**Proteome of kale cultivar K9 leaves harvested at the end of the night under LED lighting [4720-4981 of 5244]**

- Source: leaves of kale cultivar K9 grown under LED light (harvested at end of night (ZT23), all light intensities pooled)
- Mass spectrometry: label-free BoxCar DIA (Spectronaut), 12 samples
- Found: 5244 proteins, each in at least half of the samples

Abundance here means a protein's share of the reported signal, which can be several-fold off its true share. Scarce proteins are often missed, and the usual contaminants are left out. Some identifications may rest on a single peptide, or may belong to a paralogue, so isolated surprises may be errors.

gene_or_accession,description,abundance (ppm)
A0A0D3CJ03,MRP-S28 domain-containing protein,3.1
A0A0D3BZ33,Mitochondrial import inner membrane translocase subunit Tim17/Tim22/Tim23 family protein,3.1
A0A0D3CLD6,non-specific serine/threonine protein kinase,3.1
A0A0D3BCB4,Kinesin motor domain-containing protein,3.1
A0A0D3CFY9,AA_TRNA_LIGASE_II_ALA domain-containing protein,3.1
A0A0D3CWW7,Sucrose synthase,3.1
A0A0D3AE76,Uncharacterized protein,3.1
A0A0D3EGA7,Clathrin light chain,3
A0A0D3B0E5,PAP_fibrillin domain-containing protein,3
A0A0D3A1E9,Nuclear pore complex protein NUP58,3
A0A0D3C2V7,glutathione transferase,3
A0A0D3AYE7,RING-type E3 ubiquitin transferase,3
A0A0D3CP92,DYW_deaminase domain-containing protein,3
A0A0D3CHB4,PUA domain-containing protein,3
A0A0D3BZ74,Calponin-homology (CH) domain-containing protein,3
A0A0D3E5V2,ELM2 domain-containing protein,3
A0A0D3D119,HMG box domain-containing protein,3
A0A0D3DFM5,Aquaporin,2.9
A0A0D3BLS0,La protein 1,2.9
A0A0D3BWZ0,Importin N-terminal domain-containing protein,2.9
A0A0D3AAA1,Glyco_transf_20 domain-containing protein,2.9
A0A0D3E554,Uncharacterized protein,2.9
A0A0D3D8T6,Glutathione gamma-glutamylcysteinyltransferase,2.8
A0A0D3BSU4,Matrin-type domain-containing protein,2.8
A0A0D3CNQ4,Pre-mRNA-processing protein 40A,2.8
A0A0D2ZPR7,NAD(P)-bd_dom domain-containing protein,2.8
A0A0D3C444,Disease resistance R13L4/SHOC-2-like LRR domain-containing protein,2.8
A0A0D3B9B5,Non-specific serine/threonine protein kinase,2.8
A0A0D3EHI2,Glycosyltransferase,2.8
A0A0D3DRZ8,Cyclin-dependent kinase inhibitor domain-containing protein,2.8
A0A0D3C4M6,Tonoplast intrinsic protein,2.8
A0A0D3DEB8,Nudix hydrolase domain-containing protein,2.8
A0A0D3APR4,Bet_v_1 domain-containing protein,2.8
A0A0D3CAG4,MBD domain-containing protein,2.8
A0A0D3EHQ9,"Histone-lysine N-methyltransferase, H3 lysine-9 specific SUVH1",2.8
A0A0D3B1H4,Uncharacterized protein,2.8
A0A0D3A4A1,Methyltransferase,2.7
A0A0D3E6C3,Uncharacterized protein,2.7
A0A0D3A9V2,AB hydrolase-1 domain-containing protein,2.7
A0A0D3DVP7,Cytochrome P450,2.7
A0A0D3A1A6,Fe-S_biosyn domain-containing protein,2.7
A0A0D3ABK9,RNA helicase,2.7
A0A0D3CSJ8,Cytochrome b5 heme-binding domain-containing protein,2.7
A0A0D3DJ24,Sep15_SelM domain-containing protein,2.7
A0A0D3D620,FAM91 N-terminal domain-containing protein,2.7
A0A0D3EI63,Isocitrate dehydrogenase,2.7
A0A0D3EEK5,anthranilate phosphoribosyltransferase,2.7
A0A0D3C5J5,Ubiquitin carboxyl-terminal hydrolase,2.7
A0A0D3DM42,AB hydrolase-1 domain-containing protein,2.7
A0A0D3B468,Protein LURP-one-related 7,2.6
A0A0D3BPB9,MATH domain-containing protein,2.6
A0A0D3E3F9,Receptor-like serine/threonine-protein kinase,2.6
A0A0D3B489,NAB domain-containing protein,2.6
A0A0D3BMM2,Thioredoxin domain-containing protein,2.6
A0A0D3CCC6,Glycosyltransferase,2.6
A0A0D3E9M1,Thiol-disulfide oxidoreductase DCC,2.6
A0A0D3B977,"Ribosome-recycling factor, chloroplastic",2.6
A0A0D3AJG4,Endoplasmic reticulum transmembrane protein,2.6
A0A0D3BG55,DNA-directed RNA polymerase III subunit RPC3,2.6
A0A0D3E3B5,Inorganic diphosphatase,2.6
A0A0D3DUE7,Uncharacterized protein,2.6
A0A0D3C7J6,Gnk2-homologous domain-containing protein,2.6
A0A0D3CBI8,ENDO3c domain-containing protein,2.6
A0A0D3BGU7,ULP_PROTEASE domain-containing protein,2.6
A0A0D3CHB2,BED-type domain-containing protein,2.5
A0A0D3C3G9,Smr domain-containing protein,2.5
A0A0D3AAA2,Potassium transporter,2.5
A0A0D3EH84,CDK5RAP3-like protein,2.5
A0A0D3A144,SpoU_methylase domain-containing protein,2.5
A0A0D3DVW4,3-oxoacyl-[acyl-carrier-protein] reductase,2.5
A0A0D3C9A4,Usp domain-containing protein,2.5
A0A0D3AEI8,LRRNT_2 domain-containing protein,2.5
A0A0D3DJ63,SAM-dependent MTase RsmB/NOP-type domain-containing protein,2.5
A0A0D3B5A5,Tonoplast intrinsic protein,2.5
A0A0D3CXV0,3-ketoacyl-CoA synthase,2.5
A0A0D3B829,DEK-C domain-containing protein,2.5
A0A0D3DGY4,NADPH--cytochrome P450 reductase,2.5
A0A0D3CVJ2,Coatomer subunit beta',2.4
A0A0D3BHG9,Protein kinase domain-containing protein,2.4
A0A0D3A4Z1,GPN-loop GTPase,2.4
A0A0D3CCU0,Teneurin NHL domain-containing protein,2.4
A0A0D3D890,DNA polymerase,2.4
A0A0D3D1E2,O-methyltransferase domain-containing protein,2.4
A0A0D3B9T3,F-actin-capping protein subunit alpha,2.3
A0A0D3BCA4,RING-type E3 ubiquitin transferase,2.3
A0A0D3CVQ1,OBG-type G domain-containing protein,2.3
A0A0D3A0Z8,SAP domain-containing protein,2.3
A0A0D3DW30,C2 domain-containing protein,2.3
A0A0D3C815,Rho_N domain-containing protein,2.3
A0A0D3A3Z4,Protein kinase domain-containing protein,2.3
A0A0D3C7D5,Uncharacterized protein,2.3
A0A0D3DXM0,Cytochrome P450,2.3
A0A0D3D7S1,EF-hand domain-containing protein,2.3
A0A0D3A895,Peptidase_S9 domain-containing protein,2.3
A0A0D3EDY5,AB hydrolase-1 domain-containing protein,2.3
A0A0D2ZU98,Protein kinase domain-containing protein,2.3
A0A0D3CRS6,53EXOc domain-containing protein,2.3
A0A0D3CPH8,Elongator complex protein 2,2.2
A0A0D3CZ78,Macro domain-containing protein,2.2
A0A0D3AQC1,Protein kinase domain-containing protein,2.2
A0A0D3DYM6,Glycosyltransferase,2.2
A0A0D3AF28,Peptidase S54 rhomboid domain-containing protein,2.2
A0A0D3D9S0,Lil3 protein,2.2
A0A0D3E7N1,SKP1-like protein,2.2
A0A0D3E1F4,WD_REPEATS_REGION domain-containing protein,2.2
A0A0D3DTJ3,Glucose-methanol-choline oxidoreductase N-terminal domain-containing protein,2.2
A0A0D3EBG7,DEK_C domain-containing protein,2.2
A0A0D2ZSP7,Serine/threonine-protein phosphatase,2.2
A0A0D3AHY2,Matrin-type domain-containing protein,2.2
A0A0D3AXT8,Vegetative storage protein,2.1
A0A0D3D5C9,Xyloglucan endotransglucosylase/hydrolase,2.1
A0A0D3BPN9,"Inositol-1,3,4-trisphosphate 5/6-kinase",2.1
A0A0D3E1E1,Transcription initiation factor TFIID subunit 5,2.1
A0A0D3DY61,glutathione transferase,2.1
A0A0D3AXM2,BURP domain-containing protein,2.1
A0A0D3C279,Chalcone_isomerase domain-containing protein,2.1
A0A0D3CCG7,C2 domain-containing protein,2.1
A0A0D3C2G9,Glycosyltransferase,2.1
A0A0D3AIH2,Peptidase A1 domain-containing protein,2.1
A0A0D3CIF9,CitMHS domain-containing protein,2.1
A0A0D3C382,Fe2OG dioxygenase domain-containing protein,2.1
A0A0D3EA74,Fe2OG dioxygenase domain-containing protein,2.1
A0A0D3CT06,Uncharacterized protein,2.1
A0A0D3AHN0,Uncharacterized protein,2
A0A0D2ZSD6,Non-lysosomal glucosylceramidase,2
A0A0D3CMR9,Pentacotripeptide-repeat region of PRORP domain-containing protein,2
A0A0D3BFP5,Wbp11/ELF5/Saf1 N-terminal domain-containing protein,2
A0A0D3DQL1,AMP-binding domain-containing protein,2
A0A0D3DLY1,Beta-amylase,2
A0A0D3CXP5,Protein argonaute 7,2
A0A0D3E250,CG-1 domain-containing protein,2
A0A0D3CAP5,Ubiquitin receptor RAD23,2
A0A0D3AZZ9,LEA_2 domain-containing protein,2
A0A0D3CUU8,Phosphoinositide phosphatase SAC9,2
A0A0D3E3S1,Aspartate aminotransferase,2
A0A0D3CPJ0,Protein kinase domain-containing protein,2
A0A0D3C215,Protein MEMO1,1.9
A0A0D3B6A7,C3H1-type domain-containing protein,1.9
A0A0D2ZTJ3,60S ribosomal protein L31,1.9
A0A0D3CUM7,Ketol-acid reductoisomerase,1.9
A0A0D3CBI1,Glycosyltransferase,1.9
A0A0D3D6C9,Polysacc_synt_4 domain-containing protein,1.9
A0A0D3AJ93,S4 RNA-binding domain-containing protein,1.9
A0A0D2ZPU4,SEC7 domain-containing protein,1.9
A0A0D3EGL2,Protein kinase domain-containing protein,1.9
A0A0D3CRK0,M20_dimer domain-containing protein,1.9
A0A0D3D220,Aminotran_1_2 domain-containing protein,1.9
A0A0D3CV42,RNA helicase,1.9
A0A0D3DEP3,Glyco_transf_20 domain-containing protein,1.9
A0A0D3AC84,Dynamin-type G domain-containing protein,1.9
A0A0D3BD87,Hexosyltransferase,1.9
A0A0D3DXY2,RRM domain-containing protein,1.9
A0A0D3B1S1,CCR4-NOT transcription complex subunit 3,1.9
A0A0D3E9D6,MINDY_DUB domain-containing protein,1.8
A0A0D3C8M1,Beta-mannosidase,1.8
A0A0D3C5K4,DUF309 domain-containing protein,1.8
A0A0D3B1F5,MFS domain-containing protein,1.8
A0A0D3DBH0,Pectinesterase,1.8
A0A0D3C4N7,Uncharacterized protein,1.8
A0A0D3BFV2,Uncharacterized protein,1.8
A0A0D3B7L8,Protein DETOXIFICATION,1.8
A0A0D3AIC6,RRM domain-containing protein,1.8
A0A0D3BG54,60S ribosomal protein L13,1.8
A0A0D3D1V5,t-SNARE coiled-coil homology domain-containing protein,1.8
A0A0D3C3B0,Tr-type G domain-containing protein,1.8
A0A0D3C0Z3,NAD-dependent epimerase/dehydratase domain-containing protein,1.8
A0A0D3B6P0,Methionine aminopeptidase 2,1.8
A0A0D3DY78,Calcium-transporting ATPase,1.8
A0A0D3A227,Protein kinase domain-containing protein,1.8
A0A0D3DLY4,UBX domain-containing protein,1.7
A0A0D3B809,Ubiquitin carboxyl-terminal hydrolase,1.7
A0A0D3BPF2,Large ribosomal subunit protein uL1c,1.7
A0A0D3CJT4,O-fucosyltransferase family protein,1.7
A0A0D3DAN2,Abhydrolase_3 domain-containing protein,1.7
A0A0D3BUS0,THO complex subunit 5B,1.7
A0A0D3CWV4,MATH domain-containing protein,1.7
A0A0D3AXZ9,Cation-transporting ATPase,1.7
A0A0D3BMN3,Jacalin-type lectin domain-containing protein,1.7
A0A0D3CBV6,Uncharacterized protein,1.7
A0A0D3CBC0,Photosynthetic NDH subcomplex B 4,1.7
A0A0D3B9J7,Protein SCAI,1.7
A0A0D3DEN9,PDZ domain-containing protein,1.7
A0A0D3AKB5,L-ascorbate oxidase,1.7
A0A0D3A1X6,Arginine decarboxylase,1.7
A0A0D3AJX1,Rho-GAP domain-containing protein,1.7
A0A0D3AQE4,UDENN domain-containing protein,1.7
A0A0D3AU36,Epithiospecifier protein,1.6
A0A0D3B8M9,U1 small nuclear ribonucleoprotein C,1.6
A0A0D2ZW76,Pyruvate kinase,1.6
A0A0D3CXY6,Conserved oligomeric Golgi complex subunit 5,1.6
A0A0D3DGW6,Fiber protein Fb15,1.6
A0A0D3BK35,Uncharacterized protein,1.6
A0A0D3DX21,Tudor domain-containing protein,1.6
A0A0D3BBN4,Rapid alkalinization factor,1.6
A0A0D3A9M0,Peptidase A1 domain-containing protein,1.6
A0A0D3DM50,CG-1 domain-containing protein,1.6
A0A0D3B921,JmjC domain-containing protein,1.6
A0A0D3BUA9,SSD domain-containing protein,1.6
A0A0D3CRW4,Dolichyl-diphosphooligosaccharide--protein glycotransferase,1.6
A0A0D3BAQ6,J domain-containing protein,1.6
A0A0D3EHV3,ACT domain-containing protein,1.6
A0A0D3CTQ1,PI31_Prot_N domain-containing protein,1.6
A0A0D3BNX8,Uroporphyrinogen_deCOase domain-containing protein,1.6
A0A0D3BZI0,C2 domain-containing protein,1.5
A0A0D3BHG1,Uncharacterized protein,1.5
A0A0D3BDL1,tRNA uridine 5-carboxymethylaminomethyl modification enzyme C-terminal subdomain domain-containing protein,1.5
A0A0D3CM99,Peptidyl-prolyl cis-trans isomerase,1.5
A0A0D3DXG9,Protein KTI12 homolog,1.5
A0A0D3E849,Mediator of RNA polymerase II transcription subunit 16,1.5
A0A0D3EHV6,RRM domain-containing protein,1.5
A0A0D3CWJ3,BES1_N domain-containing protein,1.5
A0A0D3B986,RING-type domain-containing protein,1.5
A0A0D3BQ84,Cytochrome P450,1.5
A0A0D3BIV6,Uncharacterized protein,1.5
A0A0D3EE33,Hydrolase_4 domain-containing protein,1.5
A0A0D3CW42,Thaumatin-like protein,1.5
A0A0D3DQY0,Phospho-2-dehydro-3-deoxyheptonate aldolase,1.5
A0A0D3B3Y0,SH3 domain-containing protein,1.5
A0A0D3CVR4,Peptidase A1 domain-containing protein,1.5
A0A0D3B0F5,3-oxoacyl-[acyl-carrier-protein] reductase,1.5
A0A0D3CAV8,Small ribosomal subunit protein mS29,1.4
A0A0D3D1D7,Peptidase A1 domain-containing protein,1.4
A0A0D3DIR0,ABC transporter domain-containing protein,1.4
A0A0D3A394,"6-hydroxymethyl-7,8-dihydropterin pyrophosphokinase",1.4
A0A0D3DC00,MalT-like TPR region domain-containing protein,1.4
A0A0D3DP73,"Glucan endo-1,3-beta-D-glucosidase",1.4
A0A0D3CPA1,RNA helicase,1.4
A0A0D3CXI0,RRM domain-containing protein,1.4
A0A0D3CBK6,Chlorophyllase,1.4
A0A0D3BSY7,Methyltransf_11 domain-containing protein,1.4
A0A0D3C2B5,CP-type G domain-containing protein,1.4
A0A0D3BG07,DUF7795 domain-containing protein,1.4
A0A0D3AYV7,Uncharacterized protein,1.4
A0A0D3DVH2,DUF2012 domain-containing protein,1.3
A0A0D3CAH5,Utp12 domain-containing protein,1.3
A0A0D3CDF5,Small ribosomal subunit protein mS23,1.3
A0A0D3BMG4,Vps53_N domain-containing protein,1.3
A0A0D3ANH8,Peptidase A2 domain-containing protein,1.3
A0A0D3A1E1,Phospho-2-dehydro-3-deoxyheptonate aldolase,1.3
A0A0D3BLF5,Cyclin-dependent kinases regulatory subunit,1.3
A0A0D3C4M5,Condensin complex subunit 1 C-terminal domain-containing protein,1.3
A0A0D3CB17,TFIID_20kDa domain-containing protein,1.3
A0A0D3CLG2,AAA domain-containing protein,1.3
A0A0D3CZR1,Auxin efflux carrier component,1.3
A0A0D3DRV2,Fe2OG dioxygenase domain-containing protein,1.3
A0A0D3C970,PPR_long domain-containing protein,1.3
A0A0D3DBB8,RPW8 domain-containing protein,1.2
A0A0D3CC39,Uncharacterized protein,1.2
A0A0D3AEI2,Fe2OG dioxygenase domain-containing protein,1.2
A0A0D3CA72,Splicing factor 3A subunit 1,1.2
A0A0D3BHV4,zf-C2HC5 domain-containing protein,1.2
A0A0D3D5X0,DNA-binding protein DDB_G0278111-like,1.2
A0A0D2ZSU7,Uncharacterized protein,1.2
A0A0D3BL51,Iso_dh domain-containing protein,1.2
A0A0D3E5Y0,Hydrolase_4 domain-containing protein,1.2
A0A0D3D617,Methyltransferase,1.2
A0A0D3CF78,AP-4 complex subunit epsilon,1.2
A0A0D3C8E8,Uncharacterized protein,1.2
A0A0D3DTW9,Chromatin-remodeling ATPase INO80,1.2
A0A0D3A615,BAT2_N domain-containing protein,1.2
A0A0D3DRK5,Protein DEFECTIVE IN MERISTEM SILENCING 3,1.2
A0A0D3BQ65,Methyltransferase,1.2